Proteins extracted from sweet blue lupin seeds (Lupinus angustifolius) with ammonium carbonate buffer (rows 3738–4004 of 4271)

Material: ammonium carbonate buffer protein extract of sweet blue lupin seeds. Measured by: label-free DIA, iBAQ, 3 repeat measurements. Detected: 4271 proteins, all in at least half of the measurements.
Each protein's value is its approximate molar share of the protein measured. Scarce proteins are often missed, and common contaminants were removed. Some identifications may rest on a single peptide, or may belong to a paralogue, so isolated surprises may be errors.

* TanjilG_17746 Early light-induced protein  0.52 ppm
* TanjilG_02834 Uncharacterized protein  0.52 ppm
* TanjilG_12968 Tetratricopeptide SHNi-TPR domain-containing protein  0.52 ppm
* GCP1 Glycoprotease 1  0.52 ppm
* TanjilG_05871 Phosphatase PP2A regulatory subunit A/Splicing factor 3B subunit 1-like HEAT repeat domain-containing protein  0.52 ppm
* TanjilG_28901 Uncharacterized protein  0.52 ppm
* TanjilG_05634 AAA+ ATPase domain-containing protein  0.51 ppm
* TanjilG_06423 Chalcone isomerase domain-containing protein  0.51 ppm
* TanjilG_11927 PsbP C-terminal domain-containing protein  0.51 ppm
* TanjilG_09202 L-ascorbate peroxidase  0.51 ppm
* TanjilG_08940 Uncharacterized protein  0.51 ppm
* TanjilG_22505 UBA domain-containing protein  0.51 ppm
* TanjilG_24647 ABC-type xenobiotic transporter  0.51 ppm
* TanjilG_11507 Hydroxyisourate hydrolase  0.51 ppm
* TanjilG_07690 Casein kinase II subunit alpha  0.51 ppm
* TanjilG_19595 Methyltransferase type 11 domain-containing protein  0.5 ppm
* TanjilG_29147 GPN-loop GTPase  0.5 ppm
* A0A1J7GKF1 Cytochrome P450  0.5 ppm
* TanjilG_31580 Nucleoporin Nup133/Nup155-like N-terminal domain-containing protein  0.5 ppm
* TanjilG_21549 HTH La-type RNA-binding domain-containing protein  0.5 ppm
* TanjilG_10345 PHD finger protein ALFIN-LIKE  0.5 ppm
* TanjilG_01150 Defective in cullin neddylation protein  0.5 ppm
* TanjilG_18145 Inositol oxygenase  0.49 ppm
* TanjilG_17673 FYVE-type domain-containing protein  0.49 ppm
* TanjilG_28262 Glycine cleavage system P protein  0.49 ppm
* TanjilG_05086 Subtilisin-like protease  0.49 ppm
* TanjilG_31762 Tudor domain-containing protein  0.49 ppm
* TanjilG_22063 phospholipase D  0.49 ppm
* TanjilG_16544 Uncharacterized protein  0.49 ppm
* TanjilG_19708 Calcineurin-like phosphoesterase domain-containing protein  0.49 ppm
* TanjilG_30108 RanBD1 domain-containing protein  0.48 ppm
* TanjilG_17484 Ubiquitin-like modifier-activating enzyme ATG7  0.48 ppm
* TanjilG_25788 DNA-directed RNA polymerase RpoA/D/Rpb3-type domain-containing protein  0.48 ppm
* TanjilG_25002 Plant specific eukaryotic initiation factor 4B  0.48 ppm
* TanjilG_09342 non-specific serine/threonine protein kinase  0.48 ppm
* TanjilG_28522 Era-type G domain-containing protein  0.48 ppm
* TanjilG_06696 chlorophyll(ide) b reductase  0.48 ppm, found in 2 of 3
* A0A1J7GKM0 E3 ubiquitin-protein ligase CHIP  0.48 ppm
* A0A1J7GPB1 Matrin-type domain-containing protein  0.47 ppm
* TanjilG_08140 F-box domain-containing protein  0.47 ppm
* TanjilG_01052 soluble epoxide hydrolase  0.47 ppm
* A0A1J7HQ55 RRM domain-containing protein  0.47 ppm
* A0A1J7GPN5 CBS domain-containing protein  0.47 ppm
* TanjilG_05811 Actin  0.47 ppm
* TanjilG_24063 NAB domain-containing protein  0.47 ppm
* TanjilG_25298 3-hydroxyisobutyryl-CoA hydrolase  0.47 ppm
* TanjilG_18499 Strictosidine synthase conserved region domain-containing protein  0.46 ppm
* TanjilG_12330 Bms1-type G domain-containing protein  0.46 ppm
* TanjilG_25118 Glycosyl transferase family 3 domain-containing protein  0.46 ppm
* TanjilG_00703 UBX domain-containing protein  0.46 ppm
* TanjilG_08754 RNA helicase  0.46 ppm
* A0A1J7H733 Ribulose bisphosphate carboxylase small subunit, chloroplastic  0.46 ppm
* TanjilG_13524 Sucrose synthase  0.46 ppm
* TanjilG_04539 Partial AB-hydrolase lipase domain-containing protein  0.46 ppm
* TanjilG_13872 Arf-GAP domain-containing protein  0.45 ppm
* A0A1J7GTL6 Uncharacterized protein  0.45 ppm
* TanjilG_32511 Geranylgeranyl transferase type-2 subunit alpha  0.45 ppm
* TanjilG_00230 Glutaredoxin domain-containing protein  0.45 ppm
* TanjilG_22189 Small ribosomal subunit protein eS1  0.45 ppm, found in 2 of 3
* TanjilG_27582 Peroxisomal membrane protein PEX14  0.45 ppm
* TanjilG_26648 Uncharacterized protein  0.44 ppm
* A0A1J7GFD5 Uncharacterized protein  0.44 ppm, found in 2 of 3
* TanjilG_26688 RNA-binding protein NOB1  0.44 ppm
* A0A394DJU4 Beta-glucosidase  0.44 ppm
* TanjilG_10337 glutaminase  0.44 ppm
* TanjilG_30843 Coiled-coil domain-containing protein SCD2  0.43 ppm, found in 2 of 3
* TanjilG_09260 DUF4057 domain-containing protein  0.43 ppm
* A0A1J7GYI2 Uncharacterized protein  0.43 ppm, found in 2 of 3
* TanjilG_22693 FACT complex subunit  0.43 ppm
* TanjilG_23056 Histone-lysine N-methyltransferase  0.43 ppm
* TanjilG_00404 Beta-ureidopropionase  0.43 ppm
* TanjilG_16831 Carboxypeptidase  0.43 ppm
* A0A394DB48 C3H1-type domain-containing protein  0.43 ppm
* TanjilG_14176 Pentacotripeptide-repeat region of PRORP domain-containing protein  0.42 ppm
* TanjilG_01214 Serine hydroxymethyltransferase  0.42 ppm
* TanjilG_07955 Ribosome assembly factor mrt4  0.42 ppm
* TanjilG_04850 RNA helicase  0.42 ppm
* TanjilG_08423 FRIGIDA-like protein  0.42 ppm
* A0A3S5X5G3 acetyl-CoA carboxytransferase  0.42 ppm
* TanjilG_28437 Transport inhibitor response 1-like protein  0.41 ppm
* TanjilG_17467 Cell number regulator 6  0.41 ppm
* TanjilG_04104 3-dehydroquinate synthase  0.41 ppm
* A0A1J7GNM7 Nop domain-containing protein  0.41 ppm
* TanjilG_28003 Uncharacterized protein  0.4 ppm
* TanjilG_00091 2-oxoglutarate-dependent dioxygenase DAO  0.4 ppm
* TanjilG_31313 RNA cytidine acetyltransferase  0.4 ppm
* TanjilG_13367 G-patch domain-containing protein  0.4 ppm
* TanjilG_23586 Methyltransferase domain-containing protein  0.4 ppm
* A0A1J7HC42 starch synthase  0.4 ppm
* TanjilG_31139 Uncharacterized protein  0.4 ppm
* A0A1J7GXD0 Protein RER1  0.4 ppm
* TanjilG_15760 Benzyl alcohol O-benzoyltransferase  0.4 ppm
* A0A1J7GYT8 AP2/ERF domain-containing protein  0.4 ppm
* TanjilG_27570 Heme-binding protein 2-like  0.4 ppm
* TanjilG_31073 Pseudouridine-5'-phosphate glycosidase  0.4 ppm
* TanjilG_12431 CW-type domain-containing protein  0.39 ppm
* TanjilG_16026 phosphoenolpyruvate carboxykinase (ATP)  0.39 ppm
* TanjilG_00341 Uncharacterized protein  0.39 ppm, found in 2 of 3
* TanjilG_06578 tRNA (adenine(58)-N(1))-methyltransferase  0.39 ppm
* TanjilG_18602 ATP synthase mitochondrial F1 complex assembly factor 1  0.39 ppm
* TanjilG_05850 RRM domain-containing protein  0.39 ppm
* TanjilG_19241 Exocyst complex component Sec8  0.38 ppm
* TanjilG_16639 MIF4G domain-containing protein  0.38 ppm
* A0A4P1R0S7 DNA ligase 1  0.38 ppm
* TanjilG_05326 RNA helicase  0.38 ppm
* TanjilG_09505 Nucleoid-associated protein  0.38 ppm
* TanjilG_00402 Uncharacterized protein  0.38 ppm
* TanjilG_10765 60S acidic ribosomal protein P1  0.38 ppm
* TanjilG_27061 RNA helicase  0.38 ppm
* TanjilG_28881 RRM domain-containing protein  0.37 ppm
* TanjilG_13343 Uncharacterized protein  0.37 ppm
* A0A1J7G0H5 Uncharacterized protein  0.37 ppm
* TanjilG_08881 Aspartokinase  0.37 ppm
* TanjilG_23633 Nucleoplasmin-like domain-containing protein  0.37 ppm
* TanjilG_13270 histone deacetylase  0.37 ppm
* TanjilG_19184 Uncharacterized protein  0.37 ppm
* TanjilG_20741 BURP domain-containing protein  0.36 ppm
* TanjilG_20843 Vacuolar protein sorting-associated protein 28 homolog  0.36 ppm
* TanjilG_05558 Vesicle-fusing ATPase  0.36 ppm
* TanjilG_00705 C2H2-type domain-containing protein  0.36 ppm
* TanjilG_23246 Uncharacterized protein  0.36 ppm
* TanjilG_03408 DNA helicase  0.36 ppm
* A0A1J7GC86 Pentacotripeptide-repeat region of PRORP domain-containing protein  0.36 ppm
* TanjilG_12597 HECT-type E3 ubiquitin transferase  0.36 ppm
* TanjilG_06039 Rubisco LSMT substrate-binding domain-containing protein  0.36 ppm
* TanjilG_13222 Cullin-1  0.35 ppm
* TanjilG_17893 cysteine desulfurase  0.35 ppm, found in 2 of 3
* TanjilG_05065 Nuclear pore complex protein  0.35 ppm, found in 2 of 3
* A0A4P1R210 Protein YIP  0.35 ppm
* TanjilG_06323 E3 ubiquitin-protein ligase CHFR cysteine rich domain-containing protein  0.35 ppm
* TanjilG_31375 ACT domain-containing protein  0.35 ppm
* TanjilG_16429 Uncharacterized protein  0.35 ppm
* TanjilG_14777 Ubiquitin-related modifier 1 homolog  0.34 ppm
* TanjilG_16617 Elongation factor-like 1  0.34 ppm
* TanjilG_11941 Sphingosine-1-phosphate lyase  0.34 ppm
* TanjilG_14421 E3 ubiquitin-protein ligase  0.34 ppm
* TanjilG_31508 Smr domain-containing protein  0.34 ppm
* A0A1J7GIX4 Phospho-2-dehydro-3-deoxyheptonate aldolase  0.34 ppm
* A0A1J7HFR5 mRNA decay factor PAT1 domain-containing protein  0.34 ppm
* A0A1J7HEP8 Phosphotransferase  0.34 ppm
* TanjilG_25494 TFIIS N-terminal domain-containing protein  0.34 ppm
* TanjilG_18964 Structural maintenance of chromosomes protein  0.33 ppm
* A0A1J7GUL9 Phosphatidylinositol-specific phospholipase C X domain-containing protein  0.33 ppm
* TanjilG_06699 SART-1 family protein  0.33 ppm
* TanjilG_29964 UDP-arabinopyranose mutase  0.33 ppm
* TanjilG_24298 6-phosphogluconate dehydrogenase NADP-binding domain-containing protein  0.33 ppm
* TanjilG_06777 Uncharacterized protein  0.33 ppm
* TanjilG_32914 K Homology domain-containing protein  0.33 ppm
* TanjilG_31835 Bromo domain-containing protein  0.33 ppm, found in 2 of 3
* TanjilG_19632 thioredoxin-dependent peroxiredoxin  0.32 ppm
* TanjilG_22631 Uncharacterized protein  0.32 ppm
* TanjilG_31791 CAP-Gly domain-containing protein  0.32 ppm
* TanjilG_05246 CCR4-NOT transcription complex subunit 3  0.32 ppm
* TanjilG_08035 Eukaryotic translation initiation factor 3 subunit D  0.32 ppm
* TanjilG_15434 CTP synthase  0.32 ppm
* TanjilG_04185 Inositol hexakisphosphate and diphosphoinositol-pentakisphosphate kinase  0.32 ppm
* TanjilG_14401 Peroxidase  0.32 ppm, found in 2 of 3
* TanjilG_29294 Glutathione synthetase  0.32 ppm
* TanjilG_30906 Structural maintenance of chromosomes protein  0.32 ppm
* TanjilG_00119 F-box domain-containing protein  0.31 ppm, found in 2 of 3
* TanjilG_31484 U3 small nucleolar RNA-associated protein 13 C-terminal domain-containing protein  0.31 ppm
* TanjilG_13018 Transcription elongation factor spt6  0.31 ppm
* TanjilG_28248 DNA-directed RNA polymerase  0.31 ppm
* TanjilG_27273 Small-subunit processome Utp12 domain-containing protein  0.31 ppm
* A0A4P1QPF0 Uncharacterized protein  0.31 ppm
* TanjilG_08057 Uncharacterized protein  0.31 ppm
* TanjilG_18529 J domain-containing protein  0.31 ppm
* TanjilG_16763 Large ribosomal subunit protein uL23m  0.31 ppm
* TanjilG_05348 Carbohydrate-binding-like fold protein  0.31 ppm
* TanjilG_12230 Nucleoprotein TPR/MLP1-2 domain-containing protein  0.31 ppm
* TanjilG_12633 RRM domain-containing protein  0.31 ppm
* A0A4P1REM5 Paf1 complex subunit Cdc73 N-terminal domain-containing protein  0.31 ppm
* TanjilG_06704 CobW/HypB/UreG nucleotide-binding domain-containing protein  0.31 ppm
* TanjilG_00936 PH domain-containing protein  0.31 ppm
* TanjilG_12604 NADPH--cytochrome P450 reductase  0.31 ppm
* TanjilG_21584 non-specific serine/threonine protein kinase  0.31 ppm
* TanjilG_31725 Trafficking protein particle complex subunit 6B  0.3 ppm
* TanjilG_04330 Armadillo repeat-containing domain-containing protein  0.3 ppm
* TanjilG_23658 Ferredoxin  0.3 ppm
* TanjilG_26825 Rho termination factor N-terminal domain-containing protein  0.3 ppm, found in 2 of 3
* TanjilG_26023 Conserved oligomeric Golgi complex subunit 3  0.3 ppm
* A0A1J7G9L2 Uncharacterized protein  0.3 ppm
* A0A1J7GSL3 14-3-3 domain-containing protein  0.3 ppm
* A0A1J7FVB6 NAD-dependent epimerase/dehydratase domain-containing protein  0.3 ppm
* TanjilG_19753 1,4-alpha-glucan branching enzyme  0.3 ppm
* TanjilG_03764 UBX domain-containing protein  0.3 ppm
* TanjilG_30852 Asparagine synthetase [glutamine-hydrolyzing]  0.3 ppm
* TanjilG_03096 NADP-dependent oxidoreductase domain-containing protein  0.3 ppm
* TanjilG_04333 AP-2 complex subunit alpha  0.3 ppm
* TanjilG_30018 Beta-glucosidase  0.29 ppm
* TanjilG_17237 RBR-type E3 ubiquitin transferase  0.29 ppm
* A0A4P1RE61 Rab-GAP TBC domain-containing protein  0.29 ppm
* TanjilG_05268 Bystin  0.29 ppm, found in 2 of 3
* TanjilG_23293 C2 domain-containing protein  0.29 ppm, found in 2 of 3
* TanjilG_32551 NAD(P)H dehydrogenase (quinone)  0.29 ppm
* TanjilG_22171 Peptidase M16 N-terminal domain-containing protein  0.29 ppm
* TanjilG_03269 L-ascorbate peroxidase  0.29 ppm
* A0A4P1R2C9 histone deacetylase  0.29 ppm
* TanjilG_04751 Thioredoxin domain-containing protein  0.29 ppm
* TanjilG_16237 Uncharacterized protein  0.29 ppm
* TanjilG_10047 J domain-containing protein  0.29 ppm
* TanjilG_14522 Thiamine pyrophosphokinase  0.28 ppm
* A0A394DNX7 Anaphase-promoting complex subunit 4 WD40 domain-containing protein  0.28 ppm
* TanjilG_10210 glucan endo-1,3-beta-D-glucosidase  0.28 ppm
* TanjilG_33050 RNA helicase  0.28 ppm
* TanjilG_15261 Exportin-1/Importin-beta-like domain-containing protein  0.28 ppm
* TanjilG_16108 Uncharacterized protein  0.28 ppm
* TanjilG_13461 non-specific serine/threonine protein kinase  0.28 ppm
* TanjilG_29628 Peroxisomal and mitochondrial division factor 2-like  0.28 ppm
* TanjilG_00421 Aminotransferase class I/classII large domain-containing protein  0.28 ppm
* A0A1J7FZI7 4Fe-4S ferredoxin-type domain-containing protein  0.27 ppm
* TanjilG_16650 S-adenosylmethionine synthase  0.27 ppm, found in 2 of 3
* TanjilG_15752 FAD-binding domain-containing protein  0.27 ppm
* TanjilG_24086 Uncharacterized protein  0.27 ppm
* TanjilG_10244 Uncharacterized protein  0.27 ppm
* TanjilG_28872 BAG domain-containing protein  0.27 ppm
* A0A1J7FNN4 Uncharacterized protein  0.27 ppm
* TanjilG_07277 Alpha/beta hydrolase fold-3 domain-containing protein  0.27 ppm
* TanjilG_14256 Galactose-binding domain-containing protein  0.27 ppm
* A0A1J7HF35 Actin-related protein 4  0.27 ppm
* A0A1J7HNE9 Armadillo-like repeats domain-containing protein  0.27 ppm
* A0A4P1R7Y5 CBM20 domain-containing protein  0.27 ppm
* TanjilG_27965 Carboxypeptidase  0.27 ppm
* TanjilG_03473 Peroxiredoxin Q, chloroplastic  0.26 ppm
* TanjilG_06705 UDP-glucose 6-dehydrogenase  0.26 ppm, found in 2 of 3
* TanjilG_23534 AAA+ ATPase domain-containing protein  0.26 ppm
* TanjilG_22700 UBC core domain-containing protein  0.26 ppm
* A0A1J7H0J5 Pectinesterase inhibitor domain-containing protein  0.26 ppm
* TanjilG_22474 Inosine nucleosidase  0.26 ppm
* TanjilG_25767 C2H2-type domain-containing protein  0.26 ppm
* TanjilG_08401 Phosphoglycerate mutase-like protein  0.26 ppm
* TanjilG_20104 Fe2OG dioxygenase domain-containing protein  0.26 ppm
* TanjilG_16334 ribonuclease Z  0.25 ppm
* TanjilG_12059 Peptidase A1 domain-containing protein  0.25 ppm
* TanjilG_09867 Reticulon-like protein  0.25 ppm
* TanjilG_05122 Probable alanine--tRNA ligase, chloroplastic  0.25 ppm
* TanjilG_11745 Diacylglycerol kinase  0.25 ppm
* TanjilG_04490 Uncharacterized protein  0.25 ppm
* TanjilG_29751 Uncharacterized protein  0.25 ppm
* TanjilG_24529 UDP-N-acetylmuramoyl-L-alanyl-D-glutamate--2,6-diaminopimelate ligase MurE homolog, chloroplastic  0.25 ppm
* TanjilG_05104 1-phosphatidylinositol 4-kinase  0.25 ppm
* TanjilG_30012 RNA helicase  0.25 ppm
* A0A4P1R4S2 DCD domain-containing protein  0.24 ppm
* TanjilG_07643 S1 motif domain-containing protein  0.24 ppm
* TanjilG_09431 glucose-6-phosphate 1-epimerase  0.24 ppm
* TanjilG_27523 Conserved oligomeric Golgi complex subunit 2  0.24 ppm
* TanjilG_27193 PB1 domain-containing protein  0.24 ppm
* TanjilG_25232 RNA helicase  0.24 ppm
* TanjilG_18708 AB hydrolase-1 domain-containing protein  0.24 ppm
* TanjilG_20752 Eukaryotic translation initiation factor 3 subunit G  0.24 ppm
* TanjilG_04131 mitogen-activated protein kinase kinase  0.24 ppm
* TanjilG_19359 peptidylprolyl isomerase  0.24 ppm
* TanjilG_00409 Dynamin-type G domain-containing protein  0.24 ppm
* TanjilG_07945 DUF1682 family protein  0.24 ppm
* TanjilG_13859 Uncharacterized protein  0.24 ppm
* TanjilG_29306 Lipoxygenase  0.24 ppm
* TanjilG_13236 NB-ARC domain-containing protein  0.24 ppm
* TanjilG_12121 Lipoxygenase  0.24 ppm
* TanjilG_01042 Cytochrome P450  0.24 ppm
* TanjilG_25274 NADP-dependent oxidoreductase domain-containing protein  0.24 ppm, found in 2 of 3
* TanjilG_24900 4-hydroxy-tetrahydrodipicolinate synthase  0.23 ppm
* TanjilG_02374 EF-hand domain-containing protein  0.23 ppm
* TanjilG_10637 Importin N-terminal domain-containing protein  0.23 ppm
* A0A1J7HKK6 Splicing factor U2af large subunit  0.23 ppm
* A0A1J7GQ43 Autophagy protein 5  0.23 ppm
* TanjilG_32146 RING-type domain-containing protein  0.23 ppm
* TanjilG_24007 Peptide deformylase  0.23 ppm